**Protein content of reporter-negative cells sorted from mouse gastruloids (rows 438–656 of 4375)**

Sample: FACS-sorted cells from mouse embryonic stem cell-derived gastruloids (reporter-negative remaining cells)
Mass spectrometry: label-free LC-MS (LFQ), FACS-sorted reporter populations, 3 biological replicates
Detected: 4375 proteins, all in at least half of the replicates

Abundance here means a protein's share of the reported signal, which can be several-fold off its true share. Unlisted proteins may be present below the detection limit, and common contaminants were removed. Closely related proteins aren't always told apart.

Peptidyl-prolyl cis-trans isomerase FKBP3 (Fkbp3): 0.041%; V-type proton ATPase catalytic subunit A (Atp6v1a): 0.041%; SUMO-activating enzyme subunit 2 (Uba2): 0.041%; Poly(U)-binding-splicing factor PUF60 (Puf60): 0.041%; ATP synthase peripheral stalk subunit OSCP, mitochondrial (Atp5po): 0.041%; Nucleoporin 205 (Nup205): 0.041%; Cytosol aminopeptidase (Lap3): 0.041%; Serine/arginine-rich splicing factor 7 (Srsf7): 0.041%; Vinculin (Vcl): 0.041%; Transformer-2 protein homolog beta (Tra2b): 0.04%.
Apoptosis inhibitor 5 (Api5): 0.04%; Catenin alpha-1 (Ctnna1): 0.04%; Pescadillo homolog (Pes1): 0.04%; Eukaryotic peptide chain release factor GTP-binding subunit ERF3A (Gspt1): 0.04%; Acidic leucine-rich nuclear phosphoprotein 32 family member E (Anp32e): 0.04%; H/ACA ribonucleoprotein complex subunit DKC1 (Dkc1): 0.04%; Puromycin-sensitive aminopeptidase (Npepps): 0.04%; RNA cytidine acetyltransferase (Nat10): 0.04%; Glutamine--tRNA ligase (Qars1): 0.04%; Exportin-5 (Xpo5): 0.04%.
Eukaryotic translation initiation factor 3 subunit M (Eif3m): 0.04%; Eukaryotic translation initiation factor 2 subunit 2 (Eif2s2): 0.039%; Eukaryotic translation initiation factor 3 subunit H (Eif3h): 0.039%; Eukaryotic translation initiation factor 1A, X-chromosomal (Eif1ax): 0.039%; C-terminal-binding protein 2 (Ctbp2): 0.039%; 2-oxoglutarate dehydrogenase complex component E1 (Ogdh): 0.039%; Adenylosuccinate lyase (Adsl): 0.039%; MARCKS-related protein (Marcksl1): 0.039%; Vigilin (Hdlbp): 0.039%; Nucleolar protein 58 (Nop58): 0.039%.
ADP/ATP translocase 1 (Slc25a4): 0.039%; 28S rRNA (cytosine-C(5))-methyltransferase (Nop2): 0.039%; Small nuclear ribonucleoprotein Sm D1 (Snrpd1): 0.039%; Integrator complex subunit 7 (Ints7): 0.039%; Polyadenylate-binding protein (Pabpc4): 0.039%; Proteasome subunit beta type-6 (Psmb6): 0.039%; Guanine nucleotide-binding protein G(I)/G(S)/G(T) subunit beta-1 (Gnb1): 0.039%; 26S proteasome non-ATPase regulatory subunit 8 (Psmd8): 0.039%; Protein lin-28 homolog A (Lin28a): 0.039%; Transforming protein RhoA (Rhoa): 0.038%.
GTP-binding protein 4 (Gtpbp4): 0.038%; Pyruvate dehydrogenase E1 component subunit alpha, somatic form, mitochondrial (Pdha1): 0.038%; Coatomer subunit beta' (Copb2): 0.038%; Inactive tyrosine-protein kinase 7 (Ptk7): 0.038%; Stomatin-like protein 2, mitochondrial (Stoml2): 0.038%; Large ribosomal subunit protein eL43 (Rpl37a): 0.038%; Eukaryotic translation initiation factor 4B (Eif4b): 0.038%; Splicing factor U2AF 65 kDa subunit (U2af2): 0.038%; Cell division control protein 42 homolog (Cdc42): 0.037%; Acetyl-CoA acetyltransferase, cytosolic (Acat2): 0.037%.
Cold shock domain-containing protein E1 (Csde1): 0.037%; Sodium/potassium-transporting ATPase subunit alpha-1 (Atp1a1): 0.037%; Proteasome subunit alpha type-2 (Psma2): 0.037%; Serine hydroxymethyltransferase, cytosolic (Shmt1): 0.037%; Cytochrome b-c1 complex subunit 1, mitochondrial (Uqcrc1): 0.037%; Regulator of nonsense transcripts 1 (Upf1): 0.037%; Serine/threonine-protein phosphatase 2A catalytic subunit alpha isoform (Ppp2ca): 0.037%; Small nuclear ribonucleoprotein-associated protein B (Snrpb/Snrpn): 0.037%; Guanine nucleotide-binding protein-like 3 (Gnl3): 0.037%; Serine-threonine kinase receptor-associated protein (Strap): 0.037%.
Acetyl-CoA carboxylase 1 (Acaca): 0.037%; Asparagine--tRNA ligase, cytoplasmic (Nars1): 0.037%; Large ribosomal subunit protein eL42 (Rpl36a): 0.037%; Serpin H1 (Serpinh1): 0.037%; Large ribosomal subunit protein eL38 (Rpl38): 0.036%; Eukaryotic translation initiation factor 3 subunit D (Eif3d): 0.036%; Serrate RNA effector molecule homolog (Srrt): 0.036%; Proteasome subunit beta type-3 (Psmb3): 0.036%; U1 small nuclear ribonucleoprotein A (Snrpa): 0.036%; Protein arginine N-methyltransferase 5 (Prmt5): 0.036%.
3-hydroxyacyl-CoA dehydrogenase type-2 (Hsd17b10): 0.036%; Splicing factor 3A subunit 3 (Sf3a3): 0.036%; Lamina-associated polypeptide 2, isoforms alpha/zeta (Tmpo): 0.036%; Actin-like protein 6A (Actl6a): 0.036%; Lon protease homolog, mitochondrial (Lonp1): 0.035%; ATP synthase F(1) complex subunit gamma, mitochondrial (Atp5f1c): 0.035%; Glyoxalase domain-containing protein 4 (Glod4): 0.035%; Structural maintenance of chromosomes protein 2 (Smc2): 0.035%; U1 small nuclear ribonucleoprotein 70 kDa (Snrnp70): 0.035%; Proteasome subunit beta type-1 (Psmb1): 0.035%.
Serine/threonine-protein phosphatase 2A 56 kDa regulatory subunit (Ppp2r5d): 0.035%; Heat shock protein 75 kDa, mitochondrial (Trap1): 0.035%; Histone deacetylase 1 (Hdac1): 0.035%; Transferrin receptor protein 1 (Tfrc): 0.035%; Proteasome subunit beta type-4 (Psmb4): 0.034%; DnaJ homolog subfamily C member 7 (Dnajc7): 0.034%; Aspartate aminotransferase, cytoplasmic (Got1): 0.034%; Probable ATP-dependent RNA helicase DDX17 (Ddx17): 0.034%; Structural maintenance of chromosomes protein 4 (Smc4): 0.034%; Nuclear pore complex protein Nup153 (Nup153): 0.033%.
Small ribosomal subunit protein eS21 (Rps21): 0.033%; Ras-related protein Rab-11B (Rab11b/Rab11a): 0.033%; SWI/SNF-related matrix-associated actin-dependent regulator of chromatin subfamily A member 4 (Smarca4): 0.033%; Prolyl endopeptidase (Prep): 0.033%; Pumilio homolog 3 (Pum3): 0.033%; Serine--tRNA ligase, cytoplasmic (Sars1): 0.033%; NHP2-like protein 1 (Snu13): 0.033%; Mitochondrial import receptor subunit TOM70 (Tomm70): 0.033%; Polyadenylate-binding protein 2 (Pabpn1): 0.033%; Interleukin enhancer-binding factor 2 (Ilf2): 0.033%.
Ubiquitin-conjugating enzyme E2 L3 (Ube2l3): 0.033%; Enhancer of rudimentary homolog (Erh): 0.033%; E3 ubiquitin-protein ligase UHRF1 (Uhrf1): 0.033%; DnaJ homolog subfamily A member 1 (Dnaja1): 0.033%; Tripeptidyl-peptidase 2 (Tpp2): 0.033%; Replication factor C subunit 4 (Rfc4): 0.033%; Exosome RNA helicase MTR4 (Mtrex): 0.033%; RNA-binding protein 39 (Rbm39): 0.032%; Guanine nucleotide-binding protein G(i) subunit alpha-2 (Gnai2): 0.032%; Ribose-phosphate pyrophosphokinase 1 (Prps1): 0.032%.
Delta(14)-sterol reductase LBR (Lbr): 0.032%; F-actin-capping protein subunit beta (Capzb): 0.032%; Small ribosomal subunit protein uS14 (Rps29): 0.032%; Eukaryotic translation initiation factor 1 (Eif1/Eif1b): 0.032%; Eukaryotic translation initiation factor 4 gamma 2 (Eif4g2): 0.031%; Proteasome subunit beta type-7 (Psmb7): 0.031%; DNA polymerase delta catalytic subunit (Pold1): 0.031%; Glycylpeptide N-tetradecanoyltransferase 1 (Nmt1): 0.031%; Proline-, glutamic acid- and leucine-rich protein 1 (Pelp1): 0.031%; Glutamate dehydrogenase 1, mitochondrial (Glud1): 0.031%.
Cysteine--tRNA ligase, cytoplasmic (Cars1): 0.031%; Gem-associated protein 5 (Gemin5): 0.031%; Cytochrome c oxidase subunit 2 (Mtco2): 0.031%; Presequence protease, mitochondrial (Pitrm1): 0.031%; Coatomer subunit delta (Arcn1): 0.03%; SAP domain-containing ribonucleoprotein (Sarnp): 0.03%; Replication protein A 70 kDa DNA-binding subunit (Rpa1): 0.03%; Importin-9 (Ipo9): 0.03%; pre-rRNA 2'-O-ribose RNA methyltransferase FTSJ3 (Ftsj3): 0.03%; DNA-directed RNA polymerase II subunit RPB2 (Polr2b): 0.03%.
NADH-ubiquinone oxidoreductase 75 kDa subunit, mitochondrial (Ndufs1): 0.03%; Tubulin-folding cofactor B (Tbcb): 0.03%; Methionine--tRNA ligase, cytoplasmic (Mars1): 0.03%; La-related protein 1 (Larp1): 0.03%; Mitotic checkpoint protein BUB3 (Bub3): 0.03%; Nicotinamide phosphoribosyltransferase (Nampt): 0.03%; Small ribosomal subunit protein uS19 (Rps15): 0.03%; Vacuolar protein sorting-associated protein 35 (Vps35): 0.03%; F-actin-capping protein subunit alpha-2 (Capza2): 0.03%; Ubiquitin carboxyl-terminal hydrolase 9X (Usp9x): 0.03%.
Kinectin 1 (Ktn1): 0.03%; Nuclear pore complex protein Nup155 (Nup155): 0.03%; Elongator complex protein 1 (Elp1): 0.029%; Obg-like ATPase 1 (Ola1): 0.029%; Talin-1 (Tln1): 0.029%; CCR4-NOT transcription complex subunit 1 (Cnot1): 0.029%; Probable ATP-dependent RNA helicase DDX46 (Ddx46): 0.029%; Proteasome activator complex subunit 3 (Psme3): 0.029%; Alpha-actinin-1 (Actn1): 0.029%; Ubiquitin carboxyl-terminal hydrolase 7 (Usp7): 0.029%.
RNA-binding protein FXR1 (Fxr1): 0.029%; Glycine dehydrogenase (decarboxylating), mitochondrial (Gldc): 0.029%; UV excision repair protein RAD23 homolog B (Rad23b): 0.029%; Chromobox protein homolog 5 (Cbx5): 0.029%; Coronin-1C (Coro1c): 0.029%; ATP-binding cassette sub-family F member 2 (Abcf2): 0.029%; 26S proteasome non-ATPase regulatory subunit 7 (Psmd7): 0.029%; RNA transcription, translation and transport factor protein (RTRAF): 0.029%; Eukaryotic peptide chain release factor subunit 1 (Etf1): 0.029%; D site-binding protein (Dbp): 0.028%.
Cell division cycle 5-like protein (Cdc5l): 0.028%; Condensin complex subunit 1 (Ncapd2): 0.028%; Eukaryotic translation initiation factor 3 subunit G (Eif3g): 0.028%; Signal recognition particle subunit SRP68 (Srp68): 0.028%; Electron transfer flavoprotein subunit alpha, mitochondrial (Etfa): 0.028%; Protein DEK (Dek): 0.028%; ATP synthase peripheral stalk subunit b, mitochondrial (Atp5pb): 0.028%; Dihydrofolate reductase (Dhfr): 0.028%; NSFL1 cofactor p47 (Nsfl1c): 0.028%; COP9 signalosome complex subunit 4 (Cops4): 0.028%.
Hexokinase-2 (Hk2): 0.028%; Septin-9 (Septin9): 0.028%; Protein phosphatase 1G (Ppm1g): 0.028%; Heterogeneous nuclear ribonucleoprotein U-like protein 2 (Hnrnpul2): 0.028%; Nuclear pore complex protein Nup133 (Nup133): 0.028%; Eukaryotic translation initiation factor 4H (Eif4h): 0.028%; Eukaryotic translation initiation factor 2A (Eif2a): 0.028%; Phenylalanine--tRNA ligase beta subunit (Farsb): 0.028%; Cullin-4B (Cul4b): 0.027%; eIF5-mimic protein 1 (Bzw2): 0.027%.
Protein SGT1 homolog (Sugt1): 0.027%; DNA-directed RNA polymerase II subunit RPB1 (Polr2a): 0.027%; Calmodulin-3 (Calm3/Calm2/Calm1/…): 0.027%; V-type proton ATPase subunit B, brain isoform (Atp6v1b2): 0.027%; SUMO-conjugating enzyme UBC9 (Ube2i): 0.027%; Eukaryotic translation initiation factor 6 (Eif6): 0.027%; Dephospho-CoA kinase domain-containing protein (Dcakd): 0.027%; U2 small nuclear ribonucleoprotein A' (Snrpa1): 0.027%; Transgelin-2 (Tagln2): 0.027%; Destrin (Dstn): 0.027%.
Isocitrate dehydrogenase [NAD] subunit alpha, mitochondrial (Idh3a): 0.027%; Myristoylated alanine-rich C-kinase substrate (Marcks): 0.027%; Casein kinase II subunit alpha (Csnk2a1): 0.027%; Metaxin-2 (Mtx2): 0.027%; L-lactate dehydrogenase B chain (Ldhb): 0.027%; KH domain-containing, RNA-binding, signal transduction-associated protein 1 (Khdrbs1): 0.027%; Proteasome subunit alpha type-5 (Psma5): 0.027%; Proteasome adapter and scaffold protein ECM29 (Ecpas): 0.027%; ATP synthase peripheral stalk subunit d, mitochondrial (Atp5pd): 0.027%; Sal-like protein 4 (Sall4): 0.026%.
Glycerol-3-phosphate dehydrogenase, mitochondrial (Gpd2): 0.026%; Core histone macro-H2A.2 (Macroh2a2): 0.026%; Leukotriene A-4 hydrolase (Lta4h): 0.026%; Ataxin-2-like protein (Atxn2l): 0.026%; Exportin-7 (Xpo7): 0.026%; 26S proteasome non-ATPase regulatory subunit 14 (Psmd14): 0.026%; Chloride intracellular channel protein 4 (Clic4): 0.026%; Aminoacyl tRNA synthase complex-interacting multifunctional protein 1 (Aimp1): 0.026%; Coatomer subunit gamma-1 (Copg1): 0.026%; Cytochrome c oxidase subunit 4 isoform 1, mitochondrial (Cox4i1): 0.026%.
Treacle protein (Tcof1): 0.026%; Ubiquitin-like FUBI-ribosomal protein eS30 fusion protein (Fau): 0.026%, found in 2 of 3; Dolichyl-diphosphooligosaccharide--protein glycosyltransferase 48 kDa subunit (Ddost): 0.026%; Cyclin-dependent kinase 1 (Cdk1): 0.026%; Adenylate kinase 2, mitochondrial (Ak2): 0.026%; COP9 signalosome complex subunit 3 (Cops3): 0.025%; Importin-11 (Ipo11): 0.025%; S-methyl-5'-thioadenosine phosphorylase (Mtap): 0.025%; Phenylalanine--tRNA ligase alpha subunit (Farsa): 0.025%.